Title: PP_1395 – Transcriptional regulator, AraC family, Pseudomonas putida [Q88N21]

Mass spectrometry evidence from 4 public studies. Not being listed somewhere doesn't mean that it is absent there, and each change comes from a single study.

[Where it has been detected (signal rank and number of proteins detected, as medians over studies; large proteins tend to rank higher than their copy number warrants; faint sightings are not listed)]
• cultured cells	no. 2300 of 3700 (1 study)

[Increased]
• isoprenol vs no isoprenol, in Pseudomonas putida KT2440 strain HGL0496 cultured in M9 glucose medium: 3-fold (n=3)
• isoprenol vs no isoprenol, in Pseudomonas putida KT2440 strain HGL0500 cultured in M9 glucose medium: 3.7-fold (n=3)

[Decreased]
• 24 h vs 8 h in deepwell plates, in Pseudomonas putida KT2440 engineered strain 2595: quantified only in deepwell 8 h (n=3)
• acetate vs glucose as sole carbon source, in rhamnolipid-producing Pseudomonas putida JAG1 (KT2440 derivative) cells grown in M9 mineral medium: 2.2-fold (n=5)